== Rpusd3, Mitochondrial mRNA pseudouridine synthase Rpusd3, Mus musculus ==

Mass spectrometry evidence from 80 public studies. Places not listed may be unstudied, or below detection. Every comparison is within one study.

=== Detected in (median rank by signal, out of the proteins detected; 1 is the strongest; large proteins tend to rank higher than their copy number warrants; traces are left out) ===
  spermatocytes [no. 1500 of 7000 (1 study)]
  embryonic fibroblasts [no. 2700 of 6600 (4 studies, 1300 to 4500)]
  spermatogonia [no. 3000 of 7300 (1 study)]
  hepatocytes [no. 2900 of 6600 (3 studies, 1700 to 3500)]
  C2C12 myotubes [no. 2400 of 3600 (1 study)]
  glomerulus [no. 3700 of 7400 (2 studies, 3300 to 4000)]
  liver [no. 3500 of 6400 (23 studies, middle half 3200 to 4200)]
  mIMCD3 cells [no. 3200 of 5400 (1 study)]
  kidney tubules [no. 3400 of 6100 (2 studies, 3400 to 3500)]
  primary neurons [no. 4300 of 9200 (1 study)]
  colon epithelium (Mus musculus with Citrobacter rodentium) [no. 3600 of 6300 (1 study)]
  heart [no. 3300 of 5100 (2 studies, 2800 to 3700)]
  hepatoma cells [no. 4400 of 8600 (1 study)]
  spinal cord stem cell cultures [no. 4200 of 7700 (1 study)]
  embryonic stem cells [no. 3900 of 6100 (9 studies, middle half 2900 to 4700)]
  Th2 cells [no. 4200 of 7100 (1 study)]
  cortical neurons [no. 4700 of 8600 (1 study)]
  neural progenitor cells [no. 4100 of 6300 (1 study)]
  brown adipose tissue [no. 4100 of 6100 (3 studies, 3100 to 4200)]
  hippocampal neurons [no. 4700 of 8000 (1 study)]
  kidney [no. 4700 of 7400 (3 studies, 4600 to 6000)]
  striatum [no. 5100 of 8800 (1 study)]
  hippocampus [no. 5100 of 8400 (1 study)]
  ML-1 cells [no. 4700 of 7100 (1 study)]
  Hepa 1-6 cells [no. 5000 of 7800 (1 study)]
  pancreatic cancer cells [no. 4800 of 7100 (1 study)]
  round spermatids [no. 4800 of 7000 (1 study)]
  B16-F10 cells [no. 5000 of 7400 (1 study)]
  colon epithelial cells [no. 5000 of 7300 (2 studies, 4700 to 5200)]
  CD8+ T cells [no. 5400 of 7900 (1 study)]
  brain [no. 6700 of 9700 (2 studies, 6500 to 6900)]

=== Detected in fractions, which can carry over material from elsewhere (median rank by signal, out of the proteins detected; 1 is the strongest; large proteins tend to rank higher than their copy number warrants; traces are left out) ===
  liver, membranes [no. 960 of 3500 (1 study)]

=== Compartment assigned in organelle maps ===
  mitochondrion [liver, E14TG2a cells]

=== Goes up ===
  CD19+ B cells sorted from lymph nodes of adult C57BL/6 mice | LPS and IL-4 (24 h) vs naive | 1.7× (n=3)
  splenic CD23+ B cells from mice, purified and stimulated in vitro | TLR9 ligand added vs none, in wild-type B cells stimulated with anti-IgM and anti-CD40 | 1.4× (n=4)
  splenic CD23+ B cells from mice, purified and stimulated in vitro | TLR9 ligand added vs none, in Rock1 knockout B cells stimulated with anti-IgM and anti-CD40 | 1.5× (n=4)
  B cells purified from lymph nodes of adult C57BL/6 mice | anti-IgM + anti-CD40 + IL-4 (40 h) vs naive | 1.5× (n=3)
  primary CD4+ T cells from mice transduced with an empty vector | CD3/CD28 activation for 48 h vs non-stimulated, empty vector | 2× (n=4)
  mouse embryonic fibroblasts and early iPSC colonies during reprogramming with Yamanaka factors | CYLD-deficient vs wild-type, day 3 of reprogramming | 1.6× (n=3)
  mouse embryonic fibroblasts and early iPSC colonies during reprogramming with Yamanaka factors | CYLD-deficient vs wild-type, day 4 of reprogramming | 1.9× (n=3)
  ultrapure mitochondria isolated from hearts of 17-week-old mice | Ssbp1 knockout vs control | 1.4× (n=5)
  kidney of C57BL/6J mice | 4 weeks vs 1 week of age | 2.6× (n=10)
  liver of C57BL/6J mice | 4 weeks vs 1 week of age | 1.6× (n=10)
  liver of mice | liver-specific Lonp1 knockout vs wild type | 3.7× (n=3)
  distant normal liver tissue of mice with hepatocellular carcinoma | HCC recurrence vs no recurrence | 1.6× (n=7)
  sorted male germ cells from mouse testis | early diplotene vs late pachytene spermatocytes | 6.3× (n=3)
  subcutaneous white adipose tissue of male C57BL/6J mice | cold (5 °C) vs thermoneutral (30 °C), 3 weeks | 2.5× (n=5)

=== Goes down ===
  primary B cells from mouse lymph nodes | activated vs naive | 2.4× (n=3)
  in vitro activated cytotoxic T lymphocytes from mouse, maintained in IL-2 | Usp30 knockout vs wild type, IL-2 maintained | 14× (n=4)
  in vitro activated cytotoxic T lymphocytes from mouse, maintained in IL-2 | Usp30 knockout vs wild type, both restimulated with anti-CD3 for 4.5 h | 3.6× (n=4)
  in vitro activated cytotoxic T lymphocytes from mouse, maintained in IL-2 | Usp30 knockout vs wild type, both restimulated with anti-CD3 for 4.5 h plus cycloheximide | 11× (n=4)
  heart tissue of mice | heterozygous Chchd10 mutant knock-in vs wild type | 1.5× (n=4)
  mitochondria isolated from liver of adult C3H/HeJ mice | DEN-induced tumor vs nontumor tissue of DEN-treated mice | 1.8× (n=9)
  liver of mice | CDAHFD vs regular chow | 1.5× (n=6)
  liver of male C57BL/6 mice | CCl4 vs olive oil control | 1.4× (n=3)

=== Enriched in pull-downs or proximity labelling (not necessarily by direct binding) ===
  biotin-phenol proximity-labeled streptavidin pull-downs from AAV-infected primary mouse cortical neurons | APEX2-CDK3 proximity labeling vs control AAV | 3.6× (n=3)
  benzonase-treated chromatin immunoprecipitates from formaldehyde-crosslinked liver of C57BL/6N mice | PROX1 pull-down vs IgG control, with benzonase | quantified only in PROX1 (n=4)

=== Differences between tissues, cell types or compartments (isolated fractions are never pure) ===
  extracellular vesicles from mouse 4T1 breast cancer cells | MoVes vs small EVs | quantified only in MoVes (n=3)
  Mus musculus nuclear extract | lung vs liver, ZT7 | 7.1× lower (n=3)
  Mus musculus nuclear extract | lung vs liver, ZT10 | 5.1× lower (n=3)